**Arabidopsis thaliana FAB2 Stearoyl-[acyl-carrier-protein] 9-desaturase 7, chloroplastic**

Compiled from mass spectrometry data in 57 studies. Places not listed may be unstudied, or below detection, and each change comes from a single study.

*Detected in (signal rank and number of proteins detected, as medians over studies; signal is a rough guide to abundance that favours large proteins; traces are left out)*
  whole plant: no. 450 of 4600 (5 studies, 430 to 1500)
  cell suspension culture: no. 530 of 4800 (1 study)
  rosette: no. 620 of 3800 (3 studies, 22 to 990)
  seedling: no. 770 of 3800 (18 studies, middle half 580 to 1000)
  leaf epidermis: no. 770 of 3700 (1 study)
  shoot: no. 1000 of 4400 (5 studies, 440 to 3500)
  seed: no. 1400 of 7800 (1 study)
  root: no. 1400 of 5700 (4 studies, 1000 to 4300)
  leaf: no. 920 of 2600 (14 studies, middle half 750 to 1100)
  seedling (Arabidopsis thaliana with Actinacidiphila bryophytorum): no. 1000 of 2400 (1 study)
  seedling (Arabidopsis thaliana with Actinacidiphila cocklensis): no. 1100 of 2400 (1 study)
  cultured cells: no. 1300 of 3500 (3 studies, 380 to 2100)
  leaf epidermis (Arabidopsis thaliana with Fusarium graminearum): no. 1400 of 3600 (1 study)
  mature pollen: no. 2200 of 3700 (1 study)

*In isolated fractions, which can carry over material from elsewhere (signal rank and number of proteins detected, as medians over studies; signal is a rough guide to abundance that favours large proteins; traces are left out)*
  leaf, ammonium sulfate fraction: no. 340 of 1300 (1 study)
  cell suspension culture, soluble fraction: no. 770 of 6000 (1 study)
  leaf, chloroplasts: no. 370 of 1400 (1 study)
  chloroplasts: no. 780 of 3700 (1 study)
  seed, polysomes: no. 1100 of 6400 (1 study)
  seed, monosomes: no. 1200 of 6300 (1 study)

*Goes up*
  apoplastic cell wall-associated proteins extracted with CaCl2 from rosettes of Arabidopsis thaliana accession Col-0; cold acclimation vs non-acclimated: 3-fold (n=4)
  seeds of Arabidopsis thaliana accession Cvi-0 vs seeds of Arabidopsis thaliana accession Col-0; Cvi-0 vs Col-0, imbibed seeds, monosomal fraction: 2.9-fold (n=3)
  seeds of Arabidopsis thaliana accession Cvi-0 vs seeds of Arabidopsis thaliana accession Col-0; Cvi-0 vs Col-0, imbibed seeds, polysomal fraction: 3.2-fold (n=3)
  seedlings of Arabidopsis thaliana Col-0; clpc1 mutant vs wild type: 2-fold (n=3)
  seedlings of Arabidopsis thaliana Col-0; gun1-101 clpc1 double mutant (20 days) vs wild type (11 days): 1.8-fold (n=3)

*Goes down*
  Arabidopsis thaliana suspension cell cultures; phosphate vs phosphate-starved: 1.8-fold (n=4)
  Arabidopsis thaliana suspension cell cultures; phosphite vs phosphate-starved: 2.3-fold (n=4)
  rosette leaves of hydroponically grown Arabidopsis thaliana Col-0 plants; iron deficiency vs control: 2.7-fold (n=4)
  rosette leaves of hydroponically grown Arabidopsis thaliana Col-0 plants; simultaneous copper and iron deficiency vs control: 2.3-fold (n=4)
  apoplastic fluid from leaves of Arabidopsis thaliana; Albugo candida Nc2 infection (10 days) vs uninfected: 3.1-fold (n=3)
  seeds of Arabidopsis thaliana accession Col-0; imbibed (48 h) vs freshly harvested seeds, polysomal fraction: 2.9-fold (n=3)
  seeds of Arabidopsis thaliana accession Cvi-0; imbibed (48 h) vs after-ripened seeds, monosomal fraction: 1.8-fold (n=3)
  Arabidopsis thaliana Col-0 plants; carbon starvation vs control with carbon: 2.8-fold (n=4)
  Arabidopsis thaliana Col-0 plants; nitrogen starvation vs control with nitrogen: 2.3-fold (n=4)
  Arabidopsis thaliana plants; carbon starvation vs control with carbon, in atg5 knockout: 3.1-fold (n=4)
  Arabidopsis thaliana plants; nitrogen starvation vs control with nitrogen, in atg5 knockout: 3.1-fold (n=4); this study has 4 more such comparisons

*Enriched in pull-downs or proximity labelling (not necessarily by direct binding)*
  anti-GFP pull-downs of granule-enriched lysate from Arabidopsis thaliana seedlings grown in liquid culture at room temperature; GAPCP1-GFP pull-down vs GFP alone: quantified only in GAPCP1-GFP (n=4)